Rattus norvegicus Phosphatidylinositol 4-phosphate 3-kinase C2 domain-containing subunit alpha (Pik3c2a) [D3ZTF6]

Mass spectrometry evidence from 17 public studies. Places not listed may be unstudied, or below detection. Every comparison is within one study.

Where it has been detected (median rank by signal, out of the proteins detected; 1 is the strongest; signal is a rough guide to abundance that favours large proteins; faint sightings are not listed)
NR8383 cells  #1600 of 6000 (1 study)
frontal cortex  #2200 of 6700 (1 study)
neurointermediate lobe of pituitary  #2600 of 7400 (2 studies, 2200 to 3000)
heart  #2500 of 6700 (1 study)
cardiomyocytes  #2300 of 5500 (1 study)
bone marrow mesenchymal stromal cells  #3000 of 7300 (1 study)
PC12 cells  #2300 of 3900 (1 study)
heart primordium  #3400 of 7200 (1 study)
INS-1E cells  #4400 of 10000 (1 study)
primitive heart tube  #3700 of 7100 (1 study)
hippocampus  #4400 of 8000 (3 studies, 3200 to 5400)
kidney  #4900 of 7600 (2 studies, 4800 to 5000)
spinal cord  #4800 of 7100 (1 study)

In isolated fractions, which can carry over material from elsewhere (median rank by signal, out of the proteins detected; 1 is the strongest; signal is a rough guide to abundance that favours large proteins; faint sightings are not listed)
INS-1E cells, nucleus  #1600 of 9300 (1 study)
frontal cortex, synaptosomes  #2000 of 6700 (1 study)

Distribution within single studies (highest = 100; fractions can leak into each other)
fractions of INS-1E cells: nucleus 100, whole 19, membranes 14, cytoplasm 11

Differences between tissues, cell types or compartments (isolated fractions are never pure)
cytoplasm vs total lysate — Rattus norvegicus INS-1E cells — 2x lower (n=3)
membrane fraction vs total lysate — Rattus norvegicus INS-1E cells — 1.6x lower (n=3)
nucleus vs total lysate — Rattus norvegicus INS-1E cells — 5.1x higher (n=3)

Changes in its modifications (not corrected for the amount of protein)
S616 phosphorylation (D3ZTF6): DNP vs untreated — differentiated rat L6 myotubes — 2.9x higher (n=4)
S616 phosphorylation (D3ZTF6): aripiprazole vs untreated — differentiated rat L6 myotubes — 3.9x higher (n=4)
S616 phosphorylation (D3ZTF6): thapsigargin vs untreated — differentiated rat L6 myotubes — 1.7x higher (n=4)